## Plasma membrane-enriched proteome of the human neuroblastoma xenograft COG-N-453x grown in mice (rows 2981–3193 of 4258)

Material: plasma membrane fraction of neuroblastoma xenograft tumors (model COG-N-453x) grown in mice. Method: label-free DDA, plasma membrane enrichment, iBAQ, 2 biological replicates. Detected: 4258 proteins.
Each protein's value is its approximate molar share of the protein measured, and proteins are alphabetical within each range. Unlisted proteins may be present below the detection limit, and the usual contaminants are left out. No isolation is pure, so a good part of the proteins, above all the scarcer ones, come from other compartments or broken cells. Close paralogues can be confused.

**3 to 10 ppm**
• AAK1 (AP2-associated protein kinase 1) [Q2M2I8]; usual location: cell membrane and membrane
• ABCA1 (Phospholipid-transporting ATPase ABCA1) [O95477]; usual location: cell membrane and endosome
• ABCB11 (Bile salt export pump) [O95342]; usual location: apical cell membrane and recycling endosome membrane
• ABCG1 (ATP-binding cassette sub-family G member 1) [P45844]; usual location: endoplasmic reticulum and Golgi
• ABCG2 (Broad substrate specificity ATP-binding cassette transporter ABCG2) [Q9UNQ0]; usual location: cell membrane and apical cell membrane
• ABHD6 (Monoacylglycerol lipase ABHD6) [Q9BV23]; usual location: late endosome membrane and lysosome
• ACOT1 (Acyl-coenzyme A thioesterase 1) [Q86TX2]; usual location: cytoplasm and cytosol
• ADAM23 (Disintegrin and metalloproteinase domain-containing protein 23) [O75077]; usual location: cell membrane and secreted
• ADAM9 (Disintegrin and metalloproteinase domain-containing protein 9) [Q13443]; usual location: cell membrane and secreted
• AKT1 (RAC-alpha serine/threonine-protein kinase) [P31749]; usual location: cytoplasm and nucleus
• ALDH18A1 (Delta-1-pyrroline-5-carboxylate synthase) [P54886]; usual location: mitochondrion
• AOC3 (Amine oxidase [copper-containing] 3) [Q16853]; usual location: cell membrane
• ARL6IP4 (ADP-ribosylation factor-like protein 6-interacting protein 4) [Q66PJ3]; usual location: nucleus and nucleolus
• ASH2L (Set1/Ash2 histone methyltransferase complex subunit ASH2) [Q9UBL3]; usual location: nucleus
• ASIC1 (Acid-sensing ion channel 1) [P78348]; usual location: cell membrane and postsynaptic cell membrane
• ASMTL (Probable bifunctional dTTP/UTP pyrophosphatase/methyltransferase protein) [O95671]
• ATP1A2 (Sodium/potassium-transporting ATPase subunit alpha-2) [P50993]; usual location: membrane and cell membrane
• BMPR1A (Bone morphogenetic protein receptor type-1A) [P36894]; usual location: cell membrane and cell surface
• BORCS6 (BLOC-1-related complex subunit 6) [Q96GS4]; usual location: lysosome
• BUD31 (Protein BUD31 homolog) [P41223]; usual location: nucleus
• CA3 (Carbonic anhydrase 3) [P07451]; usual location: cytoplasm
• CBFB (Core-binding factor subunit beta) [Q13951]; usual location: nucleus
• CBX1 (Chromobox protein homolog 1) [P83916]; usual location: nucleus
• CERS4 (Ceramide synthase 4) [Q9HA82]; usual location: endoplasmic reticulum
• CFAP20 (Cilia- and flagella-associated protein 20) [Q9Y6A4]; usual location: nucleus and cytoplasm
• CHRM2 (Muscarinic acetylcholine receptor M2) [P08172]; usual location: cell membrane and postsynaptic cell membrane
• CLIP3 (CAP-Gly domain-containing linker protein 3) [Q96DZ5]; usual location: cell membrane and cytoplasm
• CMTM6 (CKLF-like MARVEL transmembrane domain-containing protein 6) [Q9NX76]; usual location: cell membrane and early endosome membrane
• CMTR1 (Cap-specific mRNA (nucleoside-2'-O-)-methyltransferase 1) [Q8N1G2]; usual location: nucleus
• CNOT1 (CCR4-NOT transcription complex subunit 1) [A5YKK6]; usual location: cytoplasm and p-body
• COMMD2 (COMM domain-containing protein 2) [Q86X83]; usual location: cytoplasm
• CTNNBL1 (Beta-catenin-like protein 1) [Q8WYA6]; usual location: nucleus and cytoplasm
• CTPS1 (CTP synthase 1) [P17812]; usual location: cytoplasm and cytosol
• CYFIP2 (Cytoplasmic FMR1-interacting protein 2) [Q96F07]; usual location: cytoplasm and nucleus
• CYGB (Cytoglobin) [Q8WWM9]; usual location: cytoplasm and nucleus
• DARS2 (Aspartate--tRNA ligase, mitochondrial) [Q6PI48]; usual location: mitochondrion
• DCUN1D1 (DCN1-like protein 1) [Q96GG9]; usual location: nucleus and cytoplasm
• DGKK (Diacylglycerol kinase kappa) [Q5KSL6]; usual location: cell membrane
• DHRS11 (Dehydrogenase/reductase SDR family member 11) [Q6UWP2]; usual location: secreted
• DHX30 (ATP-dependent RNA helicase DHX30) [Q7L2E3]; usual location: cytoplasm and mitochondrion
• DNM1 (Dynamin-1) [Q05193]; usual location: cell membrane and membrane
• DPY19L4 (Probable C-mannosyltransferase DPY19L4) [Q7Z388]; usual location: membrane
• DRG2 (Developmentally-regulated GTP-binding protein 2) [P55039]; usual location: nucleus and cytoplasm
• DTNB (Dystrobrevin beta) [O60941]; usual location: cytoplasm and postsynaptic density
• EDC3 (Enhancer of mRNA-decapping protein 3) [Q96F86]; usual location: cytoplasm and p-body
• EDC4 (Enhancer of mRNA-decapping protein 4) [Q6P2E9]; usual location: cytoplasm and p-body
• EDF1 (Endothelial differentiation-related factor 1) [O60869]; usual location: cytoplasm and nucleus
• EFR3A (Protein EFR3 homolog A) [Q14156]; usual location: cell membrane and cytoplasm
• EIF2AK2 (Interferon-induced, double-stranded RNA-activated protein kinase) [P19525]; usual location: cytoplasm and nucleus
• EIF2B4 (Translation initiation factor eIF2B subunit delta) [Q9UI10]; usual location: cytoplasm and cytosol
• EIF5B (Eukaryotic translation initiation factor 5B) [O60841]; usual location: cytoplasm
• ELAPOR2 (Endosome/lysosome-associated apoptosis and autophagy regulator family member 2) [A8MWY0]; usual location: cell membrane
• ELAVL3 (ELAV-like protein 3) [Q14576]
• ENOPH1 (Enolase-phosphatase E1) [Q9UHY7]; usual location: cytoplasm and nucleus
• EXOC2 (Exocyst complex component 2) [Q96KP1]; usual location: midbody and midbody ring
• EXOC5 (Exocyst complex component 5) [O00471]; usual location: cytoplasm and midbody
• EXOSC4 (Exosome complex component RRP41) [Q9NPD3]; usual location: cytoplasm and nucleus
• EXT2 (Exostosin-2) [Q93063]; usual location: Golgi and endoplasmic reticulum
• F2 (Prothrombin) [P00734]; usual location: secreted and extracellular space
• FAM163B (Protein FAM163B) [P0C2L3]; usual location: membrane
• FN1 (Fibronectin) [P02751]; usual location: secreted and extracellular space
• FNBP1L (Formin-binding protein 1-like) [Q5T0N5]; usual location: cytoplasm and cytoskeleton
• FRMD5 (FERM domain-containing protein 5) [Q7Z6J6]; usual location: membrane and cell junction
• FRS2 (Fibroblast growth factor receptor substrate 2) [Q8WU20]; usual location: endomembrane system
• GCC2 (GRIP and coiled-coil domain-containing protein 2) [Q8IWJ2]; usual location: cytoplasm and Golgi
• GGH (Gamma-glutamyl hydrolase) [Q92820]; usual location: secreted and extracellular space
• GJA1 (Gap junction alpha-1 protein) [P17302]; usual location: cell membrane and cell junction
• GLS (Glutaminase kidney isoform, mitochondrial) [O94925]; usual location: mitochondrion and cytoplasm
• GPR180 (Integral membrane protein GPR180) [Q86V85]; usual location: membrane
• GRIK2 (Glutamate receptor ionotropic, kainate 2) [Q13002]; usual location: cell membrane and postsynaptic cell membrane
• GRSF1 (G-rich sequence factor 1) [Q12849]; usual location: mitochondrion and cytoplasm
• GSK3A (Glycogen synthase kinase-3 alpha) [P49840]
• HID1 (Protein HID1) [Q8IV36]; usual location: cytoplasm and Golgi
• HNRNPUL2 (Heterogeneous nuclear ribonucleoprotein U-like protein 2) [Q1KMD3]; usual location: nucleus
• HP1BP3 (Heterochromatin protein 1-binding protein 3) [Q5SSJ5]; usual location: nucleus and chromosome
• IARS2 (Isoleucine--tRNA ligase, mitochondrial) [Q9NSE4]; usual location: mitochondrion
• IPO4 (Importin-4) [Q8TEX9]; usual location: cytoplasm and nucleus
• ITGA2B (Integrin alpha-IIb) [P08514]; usual location: membrane
• JMJD6 (Bifunctional arginine demethylase and lysyl-hydroxylase JMJD6) [Q6NYC1]; usual location: nucleus and nucleoplasm
• KCMF1 (E3 ubiquitin-protein ligase KCMF1) [Q9P0J7]; usual location: cytoplasm and late endosome
• KIF26A (Kinesin-like protein KIF26A) [Q9ULI4]; usual location: cytoplasm and cytoskeleton
• KLHL13 (Kelch-like protein 13) [Q9P2N7]
• LDLR (Low-density lipoprotein receptor) [P01130]; usual location: cell membrane and membrane
• LMTK2 (Serine/threonine-protein kinase LMTK2) [Q8IWU2]; usual location: membrane
• LRRC8B (Volume-regulated anion channel subunit LRRC8B) [Q6P9F7]; usual location: cell membrane and endoplasmic reticulum
• LRRTM2 (Leucine-rich repeat transmembrane neuronal protein 2) [O43300]; usual location: cell membrane and postsynaptic cell membrane
• LTA4H (Leukotriene A-4 hydrolase) [P09960]; usual location: cytoplasm
• LTV1 (Protein LTV1 homolog) [Q96GA3]; usual location: cytoplasm
• LYSMD3 (LysM and putative peptidoglycan-binding domain-containing protein 3) [Q7Z3D4]; usual location: cell membrane and Golgi
• MAN2A1 (Alpha-mannosidase 2) [Q16706]; usual location: Golgi
• MAP6 (Microtubule-associated protein 6) [Q96JE9]; usual location: cytoplasm and cytoskeleton
• MEGF9 (Multiple epidermal growth factor-like domains protein 9) [Q9H1U4]; usual location: membrane
• MFAP3 (Microfibril-associated glycoprotein 3) [P55082]; usual location: cell membrane
• MFSD5 (Molybdate-anion transporter) [Q6N075]; usual location: cell membrane
• MICU1 (Calcium uptake protein 1, mitochondrial) [Q9BPX6]; usual location: mitochondrion
• MIEF1 (Mitochondrial dynamics protein MIEF1) [Q9NQG6]; usual location: mitochondrion
• MPP2 (MAGUK p55 subfamily member 2) [Q14168]; usual location: cytoplasm and cytoskeleton
• MRPS2 (Small ribosomal subunit protein uS2m) [Q9Y399]; usual location: mitochondrion
• MRPS23 (Small ribosomal subunit protein mS23) [Q9Y3D9]; usual location: mitochondrion
• MSTO1 (Protein misato homolog 1) [Q9BUK6]; usual location: mitochondrion and cytoplasm
• MTNAP1 (Mitochondrial nucleoid-associated protein 1) [Q9BSJ5]; usual location: mitochondrion
• MTPAP (Poly(A) RNA polymerase, mitochondrial) [Q9NVV4]; usual location: cytoplasm and mitochondrion
• MYEF2 (Myelin expression factor 2) [Q9P2K5]; usual location: nucleus
• NADK2 (NAD kinase 2, mitochondrial) [Q4G0N4]; usual location: mitochondrion
• NCAPD2 (Condensin complex subunit 1) [Q15021]; usual location: nucleus and cytoplasm
• NCAPG (Condensin complex subunit 3) [Q9BPX3]; usual location: nucleus and cytoplasm
• NIBAN2 (Protein Niban 2) [Q96TA1]; usual location: cytoplasm and cytosol
• NIT2 (Omega-amidase NIT2) [Q9NQR4]; usual location: cytoplasm
• NOL10 (Nucleolar protein 10) [Q9BSC4]; usual location: nucleus and nucleolus
• NOSIP (Nitric oxide synthase-interacting protein) [Q9Y314]; usual location: cytoplasm and nucleus
• NUDT4B/NUDT4 (Diphosphoinositol polyphosphate phosphohydrolase NUDT4B) [A0A024RBG1]; usual location: cytoplasm
• NUP85 (Nuclear pore complex protein Nup85) [Q9BW27]; usual location: nucleus and nuclear pore complex
• P2RX7 (P2X purinoceptor 7) [Q99572]; usual location: cell membrane
• P3H4 (Endoplasmic reticulum protein SC65) [Q92791]; usual location: endoplasmic reticulum
• P4HA2 (Prolyl 4-hydroxylase subunit alpha-2) [O15460]; usual location: endoplasmic reticulum
• PAIP1 (Polyadenylate-binding protein-interacting protein 1) [Q9H074]; usual location: cytoplasm
• PALM3 (Paralemmin-3) [A6NDB9]; usual location: cytoplasm and cell membrane
• PCM1 (Pericentriolar material 1 protein) [Q15154]; usual location: cytoplasm and cytoskeleton
• PCNP (PEST proteolytic signal-containing nuclear protein) [Q8WW12]; usual location: nucleus
• PCNX3 (Pecanex-like protein 3) [Q9H6A9]; usual location: membrane
• PCYT1A (Choline-phosphate cytidylyltransferase A) [P49585]; usual location: cytoplasm and cytosol
• PDF (Peptide deformylase, mitochondrial) [Q9HBH1]; usual location: mitochondrion
• PDZD11 (PDZ domain-containing protein 11) [Q5EBL8]; usual location: secreted and cytoplasm
• PI4KA (Phosphatidylinositol 4-kinase alpha) [P42356]; usual location: cytoplasm and cell membrane
• PICK1 (PRKCA-binding protein) [Q9NRD5]; usual location: cytoplasm and perinuclear region
• PIH1D1 (PIH1 domain-containing protein 1) [Q9NWS0]; usual location: nucleus
• PLEC (Plectin) [Q15149]; usual location: cytoplasm and cytoskeleton
• PLIN1 (Perilipin-1) [O60240]; usual location: endoplasmic reticulum and lipid droplet
• PLPPR2 (Phospholipid phosphatase-related protein type 2) [Q96GM1]; usual location: membrane
• PLXNB1 (Plexin-B1) [O43157]; usual location: cell membrane and secreted
• PNPLA6 (Patatin-like phospholipase domain-containing protein 6) [Q8IY17]; usual location: endoplasmic reticulum
• PNPLA8 (Calcium-independent phospholipase A2-gamma) [Q9NP80]; usual location: endoplasmic reticulum and mitochondrion
• POGLUT3 (Protein O-glucosyltransferase 3) [Q7Z4H8]; usual location: endoplasmic reticulum
• PPIF (Peptidyl-prolyl cis-trans isomerase F, mitochondrial) [P30405]; usual location: mitochondrion
• PRIM1 (DNA primase small subunit) [P49642]
• PRPF31 (U4/U6 small nuclear ribonucleoprotein Prp31) [Q8WWY3]; usual location: nucleus and cajal body
• PRPS2 (Ribose-phosphate pyrophosphokinase 2) [P11908]
• PTCD3 (Small ribosomal subunit protein mS39) [Q96EY7]; usual location: mitochondrion
• PTPRJ (Receptor-type tyrosine-protein phosphatase eta) [Q12913]; usual location: cell membrane and cell projection
• PTPRN (Receptor-type tyrosine-protein phosphatase-like N) [Q16849]; usual location: membrane and cytoplasmic vesicle
• RAB3GAP1 (Rab3 GTPase-activating protein catalytic subunit) [Q15042]; usual location: cytoplasm and endoplasmic reticulum
• RABL6 (Rab-like protein 6) [Q3YEC7]; usual location: cytoplasm and nucleus
• RBM14 (RNA-binding protein 14) [Q96PK6]; usual location: nucleus and nucleolus
• RGS3 (Regulator of G-protein signaling 3) [P49796]; usual location: cytoplasm and nucleus
• RHOQ (Rho-related GTP-binding protein RhoQ) [P17081]; usual location: cytoplasm and cell membrane
• RINT1 (RAD50-interacting protein 1) [Q6NUQ1]; usual location: cytoplasm and endoplasmic reticulum
• RNF126 (E3 ubiquitin-protein ligase RNF126) [Q9BV68]; usual location: cytoplasm and nucleus
• RPAP3 (RNA polymerase II-associated protein 3) [Q9H6T3]
• RPRD1B (Regulation of nuclear pre-mRNA domain-containing protein 1B) [Q9NQG5]; usual location: nucleus
• RPS6KA3 (Ribosomal protein S6 kinase alpha-3) [P51812]; usual location: nucleus and cytoplasm
• RRAGC (Ras-related GTP-binding protein C) [Q9HB90]; usual location: cytoplasm and nucleus
• RRBP1 (Ribosome-binding protein 1) [Q9P2E9]; usual location: endoplasmic reticulum
• RTL1 (Retrotransposon-like protein 1) [A6NKG5]; usual location: membrane
• SARNP (SAP domain-containing ribonucleoprotein) [P82979]; usual location: nucleus
• SARS2 (Serine--tRNA ligase, mitochondrial) [Q9NP81]; usual location: mitochondrion
• SCO2 (Protein SCO2 homolog, mitochondrial) [O43819]; usual location: mitochondrion
• SDC3 (Syndecan-3) [O75056]; usual location: cell membrane
• SEC61A2 (Protein transport protein Sec61 subunit alpha isoform 2) [Q9H9S3]; usual location: endoplasmic reticulum
• SEZ6L (Seizure 6-like protein) [Q9BYH1]; usual location: endoplasmic reticulum
• SF3A1 (Splicing factor 3A subunit 1) [Q15459]; usual location: nucleus
• SF3A2 (Splicing factor 3A subunit 2) [Q15428]; usual location: nucleus
• SHD (SH2 domain-containing adapter protein D) [Q96IW2]
• SIN3A (Paired amphipathic helix protein Sin3a) [Q96ST3]; usual location: nucleus and nucleolus
• SLC19A2 (Thiamine transporter 1) [O60779]; usual location: cell membrane
• SLC20A1 (Sodium-dependent phosphate transporter 1) [Q8WUM9]; usual location: cell membrane
• SLC25A25 (Mitochondrial adenyl nucleotide antiporter SLC25A25) [Q6KCM7]; usual location: mitochondrion
• SLC26A11 (Sodium-independent sulfate anion transporter) [Q86WA9]; usual location: cell membrane and lysosome
• SLC35E2B/SLC35E2A (Solute carrier family 35 member E2B) [P0CK96]; usual location: membrane
• SLC38A9 (Neutral amino acid transporter 9) [Q8NBW4]; usual location: lysosome and late endosome membrane
• SLC39A11 (Zinc transporter ZIP11) [Q8N1S5]; usual location: cell membrane and nucleus
• SLC4A2 (Anion exchange protein 2) [P04920]; usual location: apical cell membrane and basolateral cell membrane
• SLC8A1 (Sodium/calcium exchanger 1) [P32418]; usual location: cell membrane
• SLC8A2 (Sodium/calcium exchanger 2) [Q9UPR5]; usual location: cell membrane and basolateral cell membrane
• SMARCD2 (SWI/SNF-related matrix-associated actin-dependent regulator of chromatin subfamily D member 2) [Q92925]; usual location: nucleus
• SMC2 (Structural maintenance of chromosomes protein 2) [O95347]; usual location: nucleus and cytoplasm
• SMN1 (Survival motor neuron protein) [Q16637]; usual location: nucleus and gem
• SMU1 (WD40 repeat-containing protein SMU1) [Q2TAY7]; usual location: cytoplasm and nucleus
• SMYD5 (Protein-lysine N-trimethyltransferase SMYD5) [Q6GMV2]; usual location: cytoplasm
• SNRNP70 (U1 small nuclear ribonucleoprotein 70 kDa) [P08621]; usual location: nucleus and nucleoplasm
• SORL1 (Sortilin-related receptor) [Q92673]; usual location: Golgi and endosome membrane
• SPC25 (Kinetochore protein Spc25) [Q9HBM1]; usual location: nucleus and chromosome
• SRSF9 (Serine/arginine-rich splicing factor 9) [Q13242]; usual location: nucleus
• ST3GAL4 (CMP-N-acetylneuraminate-beta-galactosamide-alpha-2,3-sialyltransferase 4) [Q11206]; usual location: Golgi and secreted
• STAM (Signal transducing adapter molecule 1) [Q92783]; usual location: cytoplasm and early endosome membrane
• SV2B (Synaptic vesicle glycoprotein 2B) [Q7L1I2]; usual location: cytoplasmic vesicle and secretory vesicle
• SYPL1 (Synaptophysin-like protein 1) [Q16563]; usual location: cytoplasmic vesicle membrane and melanosome
• TAGLN (Transgelin) [Q01995]; usual location: cytoplasm
• TBC1D15 (TBC1 domain family member 15) [Q8TC07]; usual location: cytoplasm
• TBC1D9B (TBC1 domain family member 9B) [Q66K14]; usual location: membrane
• TERF2IP (Telomeric repeat-binding factor 2-interacting protein 1) [Q9NYB0]; usual location: nucleus and cytoplasm
• TKFC (Triokinase/FMN cyclase) [Q3LXA3]
• TMEM209 (Transmembrane protein 209) [Q96SK2]; usual location: membrane and nucleus
• TMEM59 (Transmembrane protein 59) [Q9BXS4]; usual location: late endosome membrane and lysosome
• TMX2 (Thioredoxin-related transmembrane protein 2) [Q9Y320]; usual location: endoplasmic reticulum and mitochondrion
• TNPO3 (Transportin-3) [Q9Y5L0]; usual location: nucleus and cytoplasm
• TOP2B (DNA topoisomerase 2-beta) [Q02880]; usual location: nucleus and nucleolus
• TPBGL (Trophoblast glycoprotein-like) [P0DKB5]; usual location: membrane
• TPST1 (Protein-tyrosine sulfotransferase 1) [O60507]; usual location: Golgi
• TRAPPC13 (Trafficking protein particle complex subunit 13) [A5PLN9]
• TRAPPC6B (Trafficking protein particle complex subunit 6B) [Q86SZ2]; usual location: Golgi and endoplasmic reticulum
• TRIM67 (Tripartite motif-containing protein 67) [Q6ZTA4]; usual location: cytoplasm and cytoskeleton
• TSPYL4 (Testis-specific Y-encoded-like protein 4) [Q9UJ04]
• TTC13 (Tetratricopeptide repeat protein 13) [Q8NBP0]
• TTL (Tubulin--tyrosine ligase) [Q8NG68]
• TUBA4A (Tubulin alpha-4A chain) [P68366]; usual location: cytoplasm and cytoskeleton
• TXNIP (Thioredoxin-interacting protein) [Q9H3M7]; usual location: cytoplasm and nucleus
• TXNL4A (Thioredoxin-like protein 4A) [P83876]; usual location: nucleus
• UBE2C (Ubiquitin-conjugating enzyme E2 C) [O00762]
• UBE2E3 (Ubiquitin-conjugating enzyme E2 E3) [Q969T4]; usual location: nucleus and cytoplasm
• USP9X (Ubiquitin carboxyl-terminal hydrolase 9X) [Q93008]; usual location: cytoplasm and cytosol
• VPS33B (Vacuolar protein sorting-associated protein 33B) [Q9H267]; usual location: late endosome membrane and lysosome
• VPS37A (Vacuolar protein sorting-associated protein 37A) [Q8NEZ2]; usual location: late endosome membrane and nucleus
• VSNL1 (Visinin-like protein 1) [P62760]